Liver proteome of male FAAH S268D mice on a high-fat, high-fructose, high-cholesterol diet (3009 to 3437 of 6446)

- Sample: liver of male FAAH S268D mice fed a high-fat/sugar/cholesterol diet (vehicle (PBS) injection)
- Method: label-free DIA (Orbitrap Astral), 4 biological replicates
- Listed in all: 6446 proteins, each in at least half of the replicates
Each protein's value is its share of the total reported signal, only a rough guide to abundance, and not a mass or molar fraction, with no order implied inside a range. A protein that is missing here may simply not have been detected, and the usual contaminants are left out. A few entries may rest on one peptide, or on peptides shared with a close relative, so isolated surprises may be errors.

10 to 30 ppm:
- Abca1
- Abca7
- Abhd15
- Acbd3
- Acot2
- Acox3
- Acp2
- Actl6a
- Actn2
- Agfg1
- Ago2
- Ahnak2
- Aifm2
- Akap13
- Akr1b8
- Ankfy1
- Ankrd46
- Apod
- Apom
- Aqp8
- Araf
- Arfip1
- Arhgap17
- Arhgef1
- Armt1
- Arrb1
- Aspa
- Atf1
- Atp1a4
- Atp2b1
- Atp5if1
- Atp6v1d
- Axdnd1
- Basp1
- Bax
- Bloc1s1
- Bnip3
- Brox
- Bsdc1
- Bzw2
- C1qb
- C2cd2l
- C5
- C8b
- Cadm1
- Cask
- Cavin1
- Ccdc194
- Ccdc9
- Ccz1
- Cd2bp2
- Cda
- Cdc34
- Cdc42ep4
- Cdh1
- Cdhr4
- Cdk2ap1/Cdk2ap2
- Cdkn2aip
- Cebpa
- Celf1
- Cep55
- Ces1h
- Cfdp1
- Chchd1
- Chkb
- Chmp1b1
- Chmp2b
- Chmp5
- Ciao1
- Ciao2b
- Cilk1
- Cirbp
- Ckap4
- Ckap5
- Clec3b
- Clec4g
- Cnot1
- Commd7
- Comtd1
- Cox15
- Cpn2
- Csnk1a1
- Csrp2
- Ctbp1
- Ctif
- Cygb
- Cyp20a1
- Cyp2j7
- Cyp2u1
- Cyrib
- Dctpp1
- Ddx3y
- Def6
- Dgat1
- Dhodh
- Diablo
- Dio1
- Dis3l2
- Dmac2l
- Dnajc8
- Dpm3
- Dsc2
- Dtd2
- Dut
- Ears2
- Eif2ak2
- Eif2b1
- Eif2d
- Elovl2
- Emd
- Epb41l5
- Epb42
- Epm2aip1
- Ergic3
- Errfi1
- Exoc7
- Exosc6
- F11r
- F5
- Fam98c
- Farp1
- Fbxl22
- Fbxo3
- Fcer1g
- Fcho2
- Fdx2
- Fermt3
- Fhit
- Fip1l1
- Flnc
- Fmo2
- Fn3krp
- Fnta
- Fyb1
- Fyco1
- G6pdx
- Gbp2
- Gga1
- Ggt5
- Gm5414
- Gm56451
- Gna13
- Gnaq
- Gnl1
- Gnpda1
- Golga2
- Golph3
- Grb14
- Grcc10
- Gripap1
- Gsk3b
- Gstm4
- Guk1
- H2ac21
- Hars2
- Hbs1l
- Hccs
- Hcls1
- Hectd3
- Helz2
- Hint3
- Hnf4a
- Hnrnph3
- Hook2
- Hpcal1
- Hsd17b7
- Iba57
- Ifih1
- Ifit3
- Igf2r
- Igfbp4
- Ik
- Il1rap
- Insr
- Ipo9
- Irgq
- Itprid2
- Jchain
- Kank2
- Kif1c
- Kpna6
- Kptn
- Kras
- Larp1b
- Ldhb
- Lgalsl
- Lias
- Lims1
- Lmo7
- Lpgat1
- Lrba
- Lrrc57
- Lss
- Luc7l
- Luc7l3
- Ly6e
- Lztfl1
- Magix
- Map1lc3b
- Map1s
- Map7
- Mapk9
- Mapkapk2
- Marchf5
- Mecp2
- Mfn2
- Mif4gd
- Mmab
- Mmp27
- Mob2
- Mprip
- Mrpl16
- Mrpl19
- Mrpl3
- Mrpl30
- Mrpl34
- Mrpl4
- Mrpl57
- Mrps14
- Mrps18a
- Msrb2
- Mthfs
- Mtrex
- Myh14
- Myo1e
- Naa35
- Nat8f5
- Ncbp1
- Nceh1
- Ndufaf3
- Ndufaf7
- Nemf
- Nfic
- Ngp
- Niban1
- Nid2
- Nmnat1
- Nmnat3
- Nubpl
- Nudcd1
- Nudt9
- Nup153
- Nup210
- Nup54
- Nup88
- Nup98
- Nxf1
- Oas3
- Oga
- Opa3
- Osbpl9
- Oxld1
- Oxr1
- P2rx4
- Pakap
- Parl
- Parp1
- Parp12
- Pea15
- Pet117
- Pex11g
- Pex26
- Pfdn4
- Phactr4
- Phka2
- Phkg2
- Pigs
- Pik3c2a
- Pin4
- Pisd
- Pla2g6
- Plac8
- Plcg1
- Plpp3
- Plscr1
- Plvap
- Pml
- Ppfibp2
- Ppih
- Ppip5k2
- Ppm1f
- Ppme1
- Ppox
- Ppp1r21
- Ppp2cb
- Ppp2r5e
- Ppp3ca
- Ppp4r3a
- Ppp6r1
- Ppt2
- Pqbp1
- Prcp
- Prkra
- Prss40
- Psmg1
- Pspc1
- Ptk2
- Ptprf
- Q80WR5 (UPF0688 protein C1orf174 homolog)
- Q91WE4 (UPF0729 protein C18orf32 homolog)
- Q9CRC3 (UPF0235 protein C15orf40 homolog)
- Q9D454 (Uncharacterized protein CXorf49 homolog)
- Q9D9H8 (Mitochondrial protein C2orf69 homolog)
- Rab39a
- Rab43
- Rabep1
- Rac2
- Rad21
- Rala
- Ralb
- Rap2c
- Rbm4b
- Rbms1
- Rcc2
- Rdh10
- Rdh13
- Rfc2
- Rheb
- Rhoc
- Rnf181
- Rsl1d1
- Sars2
- Sart1
- Sart3
- Saysd1
- Sdf2
- Sdr42e1
- Selenoi
- Selenop
- Septin5
- Serhl
- Serpina3n
- Serpind1
- Serpinf1
- Serpinh1
- Setd3
- Sf3a2
- Sf3b5
- Sh3glb1
- Shfl
- Sigmar1
- Slc16a10
- Slc16a7
- Slc1a2
- Slc25a46
- Sltm
- Smarcc1
- Smc3
- Smim26
- Smpd2
- Snapin
- Snrpb2
- Snta1
- Snx4
- Srp9
- Srsf9
- Stab2
- Stam
- Stat2
- Stub1
- Stx8
- Sult5a1
- Supt20h
- Surf1
- Taf15
- Tap2
- Tatdn1
- Tbc1d32
- Tbrg4
- Tfip11
- Thumpd1
- Thyn1
- Timm23
- Tjp3
- Tmem120a
- Tmem167a
- Tmem177
- Tmem43
- Tmprss6
- Tmx3
- Tnxb
- Tomm22
- Tomm34
- Top2b
- Tppp
- Tprg1l
- Trabd
- Trim14
- Triobp
- Trmt10c
- Trnt1
- Tsnax
- Tspan9
- Tstd1
- Ttll12
- Tubb2b
- Tubb3
- Tysnd1
- Uba6
- Uba7
- Ubac2
- Ube2h
- Ube2l6
- Ubfd1
- Ubl5
- Ublcp1
- Ubtf
- Ugt2b38
- Unc45a
- Uqcc2
- Usp4
- Vars2
- Vmp1
- Vps26b
- Vps28
- Wdr77
- Wipi2
- Wnk1
- Xrcc5
- Xrcc6
- Yes1
- Yipf5
- Zap70
- Zfpl1
- Zfr
- Znf207
- Znf326
- Znf706
- Znrd2